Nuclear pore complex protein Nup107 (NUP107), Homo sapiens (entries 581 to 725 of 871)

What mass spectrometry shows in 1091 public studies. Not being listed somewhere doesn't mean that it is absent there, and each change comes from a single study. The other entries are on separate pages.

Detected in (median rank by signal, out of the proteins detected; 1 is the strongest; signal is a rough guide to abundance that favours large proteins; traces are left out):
- KMS-34 cells [no. 2300 of 4700 (1 study)]
- sperm [no. 2400 of 5000 (4 studies, 2200 to 2900)]
- NCI-H838 cells [no. 1900 of 3100 (1 study)]
- craniopharyngioma [no. 2100 of 3600 (1 study)]
- SK-N-BE(2)-C cells [no. 2300 of 4700 (1 study)]
- vertebra bone marrow [no. 2500 of 5400 (1 study)]
- urothelial cells [no. 3000 of 7500 (1 study)]
- HCT-15 cells [no. 2700 of 5900 (2 studies, 1400 to 3900)]
- urinary bladder [no. 2400 of 4600 (1 study)]
- patient-derived tumoroids [no. 2800 of 6600 (1 study)]
- H1944 cells [no. 1800 of 2700 (1 study)]
- HGEK-16 gingival keratinocytes (Homo sapiens with Aggregatibacter actinomycetemcomitans) [no. 2000 of 3300 (1 study)]
- gingival fibroblasts (Homo sapiens with Human alphaherpesvirus 1) [no. 2600 of 5200 (1 study)]
- ECRF24 cells [no. 2000 of 3300 (1 study)]
- LGG275 astrocytoma cells [no. 2600 of 5300 (1 study)]
- nasal epithelium ALI culture (Homo sapiens with Severe acute respiratory syndrome coronavirus 2) [no. 2300 of 4300 (1 study)]
- cytotrophoblast progenitor cells [no. 1900 of 2900 (1 study)]
- fibroblastic foci [no. 1900 of 2700 (1 study)]
- synovial fibroblasts [no. 2800 of 6000 (1 study)]
- dental pulp stem cells [no. 2400 of 4400 (1 study)]
- nasal epithelium ALI culture [no. 2400 of 4300 (1 study)]
- cardiac microtissue [no. 2100 of 3300 (1 study)]
- skin fibroblasts [no. 2400 of 4300 (6 studies, 790 to 3900)]
- keratinocytes [no. 2300 of 4200 (5 studies, 1400 to 2700)]
- jejunal enteroids [no. 3000 of 6700 (1 study)]
- LX-2 cells [no. 3100 of 7300 (2 studies, 2400 to 3800)]
- head and neck squamous cell carcinoma tumor [no. 3500 of 9200 (1 study)]
- SK-N-SH cells (Homo sapiens with Severe acute respiratory syndrome coronavirus 2) [no. 2500 of 4600 (1 study)]
- stem cell-derived islets [no. 2500 of 4700 (1 study)]
- HK-2 cells (Homo sapiens with Severe acute respiratory syndrome coronavirus 2) [no. 2400 of 4300 (1 study)]
- cardiac organoids [no. 2600 of 5100 (2 studies, 2600 to 2700)]
- intestinal organoid monolayers (Homo sapiens with microbial community) [no. 2900 of 6300 (1 study)]
- neutrophils [no. 2100 of 3100 (4 studies, 1900 to 2300)]
- iPSC-derived midbrain dopaminergic neurons [no. 3100 of 6800 (2 studies, 2900 to 3200)]
- UPMM2 cells [no. 2000 of 3000 (1 study)]
- RCC4 cells [no. 3000 of 6300 (1 study)]
- colon [no. 2500 of 4400 (3 studies, 1800 to 3000)]
- low-grade serous ovarian carcinoma cell lines [no. 2800 of 5500 (1 study)]
- vertebra [no. 2900 of 5700 (1 study)]
- HFF cells infected with parasites (Toxoplasma gondii with Homo sapiens) [no. 2400 of 4000 (1 study)]
- HMEC-1 cells [no. 2200 of 3300 (1 study)]
- A431/CCKBR cells [no. 2300 of 3500 (1 study)]
- diffuse intrinsic pontine glioma cells [no. 2200 of 3300 (1 study)]
- H1299 cells [no. 3300 of 7500 (2 studies, 1800 to 4900)]
- choroid plexus organoids [no. 3100 of 6300 (1 study)]
- VL-17A cells [no. 3000 of 6100 (1 study)]
- colon mucosa [no. 2800 of 4900 (1 study)]
- skeletal muscle fibers [no. 2200 of 3200 (1 study)]
- teratoma [no. 2300 of 3400 (1 study)]
- colon cancer cells [no. 3200 of 6100 (1 study)]
- epidermis of skin equivalent [no. 2500 of 3700 (1 study)]
- germinal vesicle oocytes [no. 3200 of 6000 (1 study)]
- liver [no. 2900 of 5000 (10 studies, middle half 2600 to 3200)]
- adrenal gland [no. 3400 of 6900 (2 studies, 3400 to 3500)]
- primary hepatocytes [no. 3000 of 5400 (2 studies, 2800 to 3300)]
- mature monocyte-derived dendritic cells (Homo sapiens with human herpesvirus 2) [no. 2600 of 3800 (1 study)]
- skin organoid epidermis [no. 3600 of 7100 (1 study)]
- intracellular in epithelial cells (Pseudomonas aeruginosa with Homo sapiens) [no. 2800 of 4200 (1 study)]
- brain [no. 3200 of 5700 (2 studies, 3200 to 3300)]
- skeletal muscle [no. 3000 of 4900 (2 studies, 2700 to 3300)]
- stem cell-derived cardiomyocyte aggregates [no. 2700 of 4000 (1 study)]
- AC16 cells (Homo sapiens with Severe acute respiratory syndrome coronavirus 2) [no. 3000 of 4400 (1 study)]
- kidney tubules [no. 3200 of 5000 (1 study)]
- cultured adipocytes [no. 3500 of 6000 (1 study)]
- jejunal mucosa [no. 3800 of 6400 (1 study)]
- jejunal enterocytes [no. 3800 of 6200 (1 study)]
- prefrontal cortex [no. 4400 of 8500 (1 study)]
- skull [no. 3500 of 5100 (1 study)]
- white matter [no. 4200 of 6900 (1 study)]
- left ventricle [no. 4300 of 6700 (2 studies, 3700 to 4900)]
- myocardium [no. 4200 of 6000 (1 study)]

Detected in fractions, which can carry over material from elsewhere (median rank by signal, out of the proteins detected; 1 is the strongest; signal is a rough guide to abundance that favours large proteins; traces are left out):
- Huh7 cells, nucleus [no. 200 of 4200 (1 study)]
- HEK293 cells, chromatin [no. 210 of 4500 (1 study)]
- HEK293 cells, polysome fractions 11-20 [no. 160 of 2300 (1 study)]
- RPE1 cells, chromatin [no. 280 of 4600 (1 study)]
- fibroblasts, nucleus (Homo sapiens with Murine respirovirus) [no. 390 of 6600 (1 study)]
- fibroblasts, nucleus [no. 410 of 6600 (1 study)]
- HEK293F cells, nucleus [no. 390 of 5100 (1 study)]
- foreskin fibroblasts, nucleus [no. 380 of 4500 (1 study)]
- PC-3 cells, membranes [no. 390 of 4600 (1 study)]
- pancreatic cancer cell lines, nucleus [no. 350 of 2800 (1 study)]
- rhabdomyosarcoma cells, membranes [no. 450 of 4500 (1 study)]
- coronary artery endothelial cells, nucleus [no. 230 of 1200 (1 study)]
- KBM-7 cells, chromatin [no. 410 of 3200 (1 study)]
- HCT116 cells, nucleus [no. 390 of 2700 (3 studies, 130 to 600)]
- keratinocytes, integrin adhesion complexes [no. 300 of 1500 (1 study)]
- HEK293 cells, Sarkosyl-soluble fraction [no. 460 of 3300 (1 study)]
- U2OS cells, microtubule-enriched residue [no. 460 of 2800 (1 study)]
- HEK293 cells, polysome fractions 9-10 [no. 470 of 2900 (1 study)]
- fetal cortex cerebroids, insoluble extracellular matrix fraction [no. 470 of 2500 (1 study)]
- RS4;11 cells, cell surface [no. 490 of 2600 (1 study)]
- HL-60 cells, nucleus [no. 360 of 1300 (1 study)]
- Huh7 cells, cytoplasm [no. 750 of 5700 (1 study)]
- BEL-1 cells, cell surface [no. 480 of 2300 (1 study)]
- U2OS cells, nucleus [no. 560 of 3100 (1 study)]
- ARH-77 cells, cell surface [no. 520 of 2500 (1 study)]
- iPSC-derived cardiac fibroblast matrix, decellularized extracellular matrix [no. 800 of 5700 (1 study)]
- U2OS cells, chromatin [no. 710 of 4400 (2 studies, 440 to 980)]
- KOPN-8 cells, cell surface [no. 520 of 2100 (1 study)]
- naive pluripotent stem cells, chromatin [no. 860 of 5600 (1 study)]
- HEK293T cells, REEP5-positive ER membrane vesicles [no. 700 of 3700 (1 study)]
- RPMI 8226 cells, cell surface [no. 650 of 2900 (2 studies, 600 to 690)]
- EBV B lymphoblastoid cells, cell surface [no. 650 of 2700 (1 study)]
- AMO-1 cells, cell surface [no. 680 of 3000 (2 studies, 580 to 780)]
- glioblastoma cells, mitochondria-associated membranes [no. 1100 of 7500 (1 study)]
- L363 cells, cell surface [no. 720 of 3000 (1 study)]
- HEK293 cells, nucleoplasm [no. 770 of 3400 (1 study)]
- MDA-MB-231 cells, nucleus [no. 920 of 4600 (1 study)]
- H1299 cells, nuclear inclusions [no. 790 of 3300 (1 study)]
- REH cells, cell surface [no. 670 of 2300 (1 study)]
- kidney organoids, cellular fraction [no. 910 of 4100 (1 study)]
- IMR-90 cells, insoluble fraction [no. 1200 of 7300 (1 study)]
- SU-DHL-5 cells, chromatin [no. 840 of 3400 (1 study)]
- K562 cells, NP-40-soluble fraction [no. 1100 of 5400 (1 study)]
- PNT2 cells, membranes [no. 840 of 3000 (1 study)]
- SHEP21N cells, membranes [no. 860 of 3200 (1 study)]
- kidney organoids, extracellular matrix [no. 1100 of 3500 (1 study)]
- HEK293T cells, microsomes [no. 1500 of 6400 (1 study)]
- BLaER1 cells, chromatin [no. 1400 of 4800 (1 study)]
- fibroblasts, organelles [no. 1800 of 6700 (1 study)]
- fibroblasts, cytosol [no. 1800 of 6100 (1 study)]
- fibroblasts, organelles (Homo sapiens with Murine respirovirus) [no. 2000 of 6700 (1 study)]

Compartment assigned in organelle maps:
- nucleus [NCI-H1975 cells, NCI-H727 cells, U2OS cells, liver, SGBS adipocytes, SGBS preadipocytes, THP-1 cells, HCT116 cells]
- chromatin [CFBE41o- cells, A549 cells]

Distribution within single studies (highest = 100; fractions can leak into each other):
- RS4;11 cells cell surface 100, BEL-1 cells cell surface 79, KOPN-8 cells cell surface 73, EBV B lymphoblastoid cells cell surface 64, down to SUP-B15 cells cell surface 38
- HL-60 cells 100, ML-2 cells 74, MOLM-13 cells 71, PLB-985 cells 67, down to SKM-1 cells 43
- embryonic stem cells 100, 2102Ep cells 94, foreskin fibroblasts 13
- PNT2 cells membranes 100, SK-BR-3 cells membranes 21, Caco-2 cells membranes 16
- induced pluripotent stem cells 100, iPSC-derived endothelial cells 50, HUVEC 37
- LPS141 cells 100, A431 cells 66, NCI-H1975 cells 62, BLM cells 59, down to MCF7 cells 38
- Panc 10.05 cells 100, HPAC cells 85, MIA PaCa-2 cells 80, SW1990 cells 76, down to AsPC-1 cells 53
- fractions of neural stem cells: nucleus 100, whole 70, cytosol 48
- fractions of HEK293T cells: REEP5-positive ER membrane vesicles 100, microsomes 42, whole 37

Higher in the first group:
- human HMC3 microglial cells | narciclasine (24 h) vs DMSO | 1.7-fold (n=3)
- human HT-29 colorectal adenocarcinoma cells | 25 µM mitragynine (24 h) vs DMSO vehicle | 1.6-fold (n=5)
- human induced pluripotent stem cells 201B7 vs human dermal fibroblasts HDF1388 in culture | iPSC 201B7 vs parental dermal fibroblasts | 1.9-fold (n=3)
- human K562 leukemia cells | CDS2 knockout vs control sgRNA | 1.5-fold (n=4)
- liver tissue from patients with hepatocellular carcinoma | hepatocellular carcinoma tumor vs adjacent non-tumor tissue | 2.6-fold (n=124)
- formalin-fixed paraffin-embedded liver tissue from patients with hepatocellular carcinoma | lymphocyte-rich hepatocellular carcinoma vs adjacent normal tissue | 1.6-fold (n=13)
- full-thickness skin biopsies from leg wounds of healthy older adults | 2 days after wounding vs 1 day after wounding | 1.3-fold (n=14)
- full-thickness skin biopsies from leg wounds of healthy older adults | 7 days after wounding vs 1 day after wounding | 1.4-fold (n=14)
- PMA-differentiated human THP-1 macrophages | MVA infection (12 h) vs mock-infected (12 h) | 1.5-fold (n=2)
- PMA-differentiated human THP-1 macrophages | MVA infection with cytosine arabinoside (12 h) vs mock-infected (12 h) | 1.4-fold (n=2)

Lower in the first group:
- human 22Rv1 prostate cancer cells | PeS-9 (4 µM, 48 h) vs DMSO vehicle | 1.8-fold (n=3)
- chromatin fraction of human BLaER1 cells | 24 h after induction vs uninduced, both DMSO vehicle | 1.9-fold (n=3)